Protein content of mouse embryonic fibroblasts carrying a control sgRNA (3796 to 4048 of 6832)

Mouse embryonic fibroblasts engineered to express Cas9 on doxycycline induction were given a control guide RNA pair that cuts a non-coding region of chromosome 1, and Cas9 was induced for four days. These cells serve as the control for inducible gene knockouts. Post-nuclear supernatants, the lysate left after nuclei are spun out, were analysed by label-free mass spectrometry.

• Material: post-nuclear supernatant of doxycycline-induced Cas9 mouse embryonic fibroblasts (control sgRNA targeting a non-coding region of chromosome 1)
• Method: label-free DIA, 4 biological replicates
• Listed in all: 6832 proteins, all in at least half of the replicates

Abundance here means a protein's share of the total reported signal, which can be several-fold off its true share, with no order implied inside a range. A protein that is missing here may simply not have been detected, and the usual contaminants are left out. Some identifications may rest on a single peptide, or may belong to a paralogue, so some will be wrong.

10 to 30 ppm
Gene,Protein
Acbd6,Acyl-CoA-binding domain-containing protein 6
Acsl1,Long-chain-fatty-acid--CoA ligase 1
Aga,N(4)-(beta-N-acetylglucosaminyl)-L-asparaginase
Agfg2,Arf-GAP domain and FG repeat-containing protein 2
Aldh6a1,"Methylmalonate-semialdehyde/malonate-semialdehyde dehydrogenase [acylating], mitochondrial"
Alg11,"GDP-Man:Man(3)GlcNAc(2)-PP-Dol alpha-1,2-mannosyltransferase"
Angptl2,Angiopoietin-related protein 2
Ap3s2,AP-3 complex subunit sigma-2
Apbb1ip,Amyloid beta A4 precursor protein-binding family B member 1-interacting protein
Arhgap35,Rho GTPase-activating protein 35
Arhgef12,Rho guanine nucleotide exchange factor 12
Arid1b,AT-rich interactive domain-containing protein 1B
Arih2,E3 ubiquitin-protein ligase ARIH2
Arl6,ADP-ribosylation factor-like protein 6
Atm,Serine-protein kinase ATM
Atp11a,Phospholipid-transporting ATPase IH
Aurka,Aurora kinase A
Babam2,BRISC and BRCA1-A complex member 2
Bbx,HMG box transcription factor BBX
Bckdk,Branched-chain alpha-ketoacid dehydrogenase kinase
Bptf,Bromodomain PHD finger transcription factor
Bub1b,Mitotic checkpoint serine/threonine-protein kinase BUB1 beta
Camk1,Calcium/calmodulin-dependent protein kinase type 1
Carmil1,F-actin-uncapping protein LRRC16A
Cask,Peripheral plasma membrane protein CASK
Casp7,Caspase-7
Ccdc102a,Coiled-coil domain-containing protein 102A
Ccdc43,Coiled-coil domain-containing protein 43
Ccdc80,Coiled-coil domain-containing protein 80
Cdk5rap2,CDK5 regulatory subunit-associated protein 2
Cdk5rap3,CDK5 regulatory subunit-associated protein 3
Celf2,CUGBP Elav-like family member 2
Chchd6,MICOS complex subunit Mic25
Chek1,Serine/threonine-protein kinase Chk1
Chm,Rab proteins geranylgeranyltransferase component A 1
Chmp2b,Charged multivesicular body protein 2b
Chmp6,Charged multivesicular body protein 6
Chst14,Carbohydrate sulfotransferase 14
Cmc2,COX assembly mitochondrial protein 2 homolog
Cog2,Conserved oligomeric Golgi complex subunit 2
Coq5,"2-methoxy-6-polyprenyl-1,4-benzoquinol methylase, mitochondrial"
Coq7,"NADPH-dependent 3-demethoxyubiquinone 3-hydroxylase, mitochondrial"
Cpped1,Serine/threonine-protein phosphatase CPPED1
Crot,Peroxisomal carnitine O-octanoyltransferase
Ctsc,Dipeptidyl peptidase 1
Ctu2,Cytoplasmic tRNA 2-thiolation protein 2
Cwc27,Spliceosome-associated protein CWC27 homolog
Dcaf1,DDB1- and CUL4-associated factor 1
Ddx24,ATP-dependent RNA helicase DDX24
Decr2,"Peroxisomal 2,4-dienoyl-CoA reductase [(3E)-enoyl-CoA-producing]"
Dennd2b,DENN domain-containing protein 2B
Dhx16,RNA helicase
Diablo,Diablo IAP-binding mitochondrial protein
Dip2a,Disco-interacting protein 2 homolog A
Dph1,2-(3-amino-3-carboxypropyl)histidine synthase subunit 1
Dpm3,Dolichol-phosphate mannosyltransferase subunit 3
Drosha,Ribonuclease 3
Ebna1bp2,Probable rRNA-processing protein EBP2
Eef1akmt1,EEF1A lysine methyltransferase 1
Ehmt2,Histone-lysine N-methyltransferase EHMT2
Eif2ak4,eIF-2-alpha kinase GCN2
Eif4e2,Eukaryotic translation initiation factor 4E type 2
Eipr1,EARP and GARP complex-interacting protein 1
Ell,RNA polymerase II elongation factor ELL
Eml1,Echinoderm microtubule-associated protein-like 1
Erfe,Erythroferrone
Evc2,Limbin
Exosc3,Exosome complex component RRP40
Extl2,Exostosin-like 2
Eya3,Protein phosphatase EYA3
Fam133b,Protein FAM133B
Fam32a,Protein FAM32A
Fbn1,Fibrillin-1
Fhl2,Four and a half LIM domains protein 2
Fmnl1,Formin-like protein 1
Fmnl3,Formin-like protein 3
Fnbp4,Formin-binding protein 4
Focad,Focadhesin
Fxyd2,Sodium/potassium-transporting ATPase subunit gamma
Gabarap,Gamma-aminobutyric acid receptor-associated protein
Galc,Galactocerebrosidase
Gan,Gigaxonin
Gcc2,GRIP and coiled-coil domain-containing protein 2
Gcsh,"Glycine cleavage system H protein, mitochondrial"
Gins3,DNA replication complex GINS protein PSF3
Gltp,Glycolipid transfer protein
Gosr1,Golgi SNAP receptor complex member 1
Gosr2,Golgi SNAP receptor complex member 2
Gpatch11,G patch domain-containing protein 11
Gpn3,GPN-loop GTPase 3
Gripap1,GRIP1-associated protein 1
Gxylt1,Glucoside xylosyltransferase 1
Hax1,HCLS1-associated protein X-1
Hif1an,Hypoxia-inducible factor 1-alpha inhibitor
Homer3,Homer protein homolog 3
Hsd17b7,3-keto-steroid reductase/17-beta-hydroxysteroid dehydrogenase 7
Ifih1,Interferon-induced helicase C domain-containing protein 1
Ift25,Intraflagellar transport protein 25 homolog
Impact,Protein IMPACT
Inpp5b,"Type II inositol 1,4,5-trisphosphate 5-phosphatase"
Ints10,Integrator complex subunit 10
Ints11,Integrator complex subunit 11
Ints2,Integrator complex subunit 2
Ints7,Integrator complex subunit 7
Ints9,Integrator complex subunit 9
Irf2bp1,Interferon regulatory factor 2-binding protein 1
Itch,E3 ubiquitin-protein ligase Itchy
Itm2b,Integral membrane protein 2B
Jam3,Junctional adhesion molecule C
Kat7,Histone acetyltransferase KAT7
Kdm3b,Lysine-specific demethylase 3B
Kif15,Kinesin-like protein KIF15
Kif16b,Kinesin-like protein KIF16B
Klf16,Krueppel-like factor 16
Knstrn,Small kinetochore-associated protein
Lamtor1,Ragulator complex protein LAMTOR1
Lgals8,Galectin-8
Llgl1,Lethal(2) giant larvae protein homolog 1
Lrrk2,Leucine-rich repeat serine/threonine-protein kinase 2
Lypla2,Acyl-protein thioesterase 2
Man1a1,"Mannosyl-oligosaccharide 1,2-alpha-mannosidase IA"
Map1a,Microtubule-associated protein 1A
Mapk8,Mitogen-activated protein kinase 8
Mcm3ap,Germinal-center associated nuclear protein
Med12,Mediator of RNA polymerase II transcription subunit 12
Med14,Mediator of RNA polymerase II transcription subunit 14
Mef2d,Myocyte-specific enhancer factor 2D
Mex3a,Mex3 RNA binding family member A
Mindy1,Ubiquitin carboxyl-terminal hydrolase MINDY-1
Mkln1,Muskelin
Mlf2,Myeloid leukemia factor 2
Mphosph10,U3 small nucleolar ribonucleoprotein protein MPP10
Mrpl30,Large ribosomal subunit protein uL30m
Mrpl35,Large ribosomal subunit protein bL35m
Mtmr3,"Phosphatidylinositol-3,5-bisphosphate 3-phosphatase MTMR3"
Mtrf1l,"Peptide chain release factor 1-like, mitochondrial"
Myo18a,Unconventional myosin-XVIIIa
Myo5a,Unconventional myosin-Va
Mzt2,Mitotic-spindle organizing protein 2
Naa40,N-alpha-acetyltransferase 40
Ncf2,Neutrophil cytosol factor 2
Ndel1,Nuclear distribution protein nudE-like 1
Ndufaf3,NADH dehydrogenase [ubiquinone] 1 alpha subcomplex assembly factor 3
Ndufb1,NADH dehydrogenase [ubiquinone] 1 beta subcomplex subunit 1
Necap2,Adaptin ear-binding coat-associated protein 2
Nelfcd,Negative elongation factor D
Neu1,Sialidase-1
Ngdn,Neuroguidin
Noa1,Nitric oxide-associated protein 1
Noc4l,Nucleolar complex protein 4 homolog
Nop9,Nucleolar protein 9
Nsmce2,E3 SUMO-protein ligase NSE2
Nsun5,28S rRNA (cytosine-C(5))-methyltransferase
Nubp1,Cytosolic Fe-S cluster assembly factor NUBP1
Odr4,Protein odr-4 homolog
Opa3,Optic atrophy 3 protein homolog
Os9,Protein OS-9
P3h4,Endoplasmic reticulum protein SC65
Pak4,Serine/threonine-protein kinase PAK 4
Parp9,Protein mono-ADP-ribosyltransferase PARP9
Pcyt2,Ethanolamine-phosphate cytidylyltransferase
Pea15,Astrocytic phosphoprotein PEA-15
Pelo,Protein pelota homolog
Pfdn5,Prefoldin subunit 5
Pmf1,Polyamine-modulated factor 1
Pole3,DNA polymerase epsilon subunit 3
Polr3f,DNA-directed RNA polymerase III subunit RPC6
Ppil2,RING-type E3 ubiquitin-protein ligase PPIL2
Ppip5k2,Inositol hexakisphosphate and diphosphoinositol-pentakisphosphate kinase 2
Ppt1,Palmitoyl-protein thioesterase 1
Prkab1,5'-AMP-activated protein kinase subunit beta-1
Prmt7,Protein arginine N-methyltransferase 7
Psen1,Presenilin-1
Psmg3,Proteasome assembly chaperone 3
Ptpn21,Tyrosine-protein phosphatase non-receptor type 21
Ptprk,Receptor-type tyrosine-protein phosphatase kappa
Pus10,tRNA pseudouridine synthase Pus10
Pus7l,Pseudouridylate synthase PUS7L
Pwwp3a,PWWP domain-containing DNA repair factor 3A
Q9CRC3,UPF0235 protein C15orf40 homolog
Qrsl1,"Glutamyl-tRNA(Gln) amidotransferase subunit A, mitochondrial"
Rab13,Ras-related protein Rab-13
Rb1cc1,RB1-inducible coiled-coil protein 1
Rbis,Ribosomal biogenesis factor
Rbm15b,Putative RNA-binding protein 15B
Rcl1,RNA 3'-terminal phosphate cyclase-like protein
Retreg3,Reticulophagy regulator 3
Rexo4,RNA exonuclease 4
Rnf7,RING-box protein 2
Rxra,Retinoic acid receptor RXR-alpha
Sap130,Histone deacetylase complex subunit SAP130
Sap30bp,SAP30-binding protein
Sars2,"Serine--tRNA ligase, mitochondrial"
Sbf1,Myotubularin-related protein 5
Scaf4,SR-related and CTD-associated factor 4
Scd1,Acyl-CoA desaturase 1
Sec11c,Signal peptidase complex catalytic subunit SEC11C
Serhl,Serine hydrolase-like protein
Sfr1,Swi5-dependent recombination DNA repair protein 1 homolog
Sgpp1,Sphingosine-1-phosphate phosphatase 1
Slbp,Histone RNA hairpin-binding protein
Slc12a9,Solute carrier family 12 member 9
Slc38a1,Sodium-coupled neutral amino acid symporter 1
Slc39a14,Metal cation symporter ZIP14
Slc44a2,Choline transporter-like protein 2
Smap,Small acidic protein
Smg6,Telomerase-binding protein EST1A
Sord,Sorbitol dehydrogenase
Sos1,Son of sevenless homolog 1
Spty2d1,Protein SPT2 homolog
Stard13,StAR-related lipid transfer protein 13
Stx8,Syntaxin-8
Tab1,TGF-beta-activated kinase 1 and MAP3K7-binding protein 1
Tacc2,Transforming acidic coiled-coil-containing protein 2
Tanc1,Protein TANC1
Tbc1d1,TBC1 domain family member 1
Tbc1d13,TBC1 domain family member 13
Tbce,Tubulin-specific chaperone E
Tbp,TATA-box-binding protein
Tes,Testin
Tex30,Testis-expressed protein 30
Tma16,Translation machinery-associated protein 16
Tmem119,Transmembrane protein 119
Trim3,Tripartite motif-containing protein 3
Trmt11,tRNA (guanine(10)-N(2))-methyltransferase TRMT11
Trmt61a,tRNA (adenine(58)-N(1))-methyltransferase catalytic subunit TRMT61A
Tssc4,U5 small nuclear ribonucleoprotein TSSC4
Ttc9c,Tetratricopeptide repeat protein 9C
Ttk,Dual specificity protein kinase TTK
Ttl,Tubulin--tyrosine ligase
Tubgcp4,Gamma-tubulin complex component 4
Tubgcp6,Gamma-tubulin complex component 6
Txn2,"Thioredoxin, mitochondrial"
Ube2r2,Ubiquitin-conjugating enzyme E2 R2
Uckl1,Uridine-cytidine kinase-like 1
Uprt,Uracil phosphoribosyltransferase homolog
Uqcc2,Ubiquinol-cytochrome c reductase complex assembly factor 2
Usp19,Ubiquitin carboxyl-terminal hydrolase 19
Utp14a,U3 small nucleolar RNA-associated protein 14 homolog A
Uvrag,UV radiation resistance-associated protein
Uxs1,UDP-glucuronic acid decarboxylase 1
Vhl,von Hippel-Lindau disease tumor suppressor
Vma12,Vacuolar ATPase assembly protein VMA12
Vma22,Vacuolar ATPase assembly protein VMA22
Vps13a,Intermembrane lipid transfer protein VPS13A
Wars2,"Tryptophan--tRNA ligase, mitochondrial"
Washc3,WASH complex subunit 3
Wdr45,WD repeat domain phosphoinositide-interacting protein 4
Wdr76,WD repeat-containing protein 76
Wfs1,Wolframin
Zmym4,Zinc finger MYM-type protein 4
Znf148,Zinc finger protein 148
Znf22,Zinc finger protein 22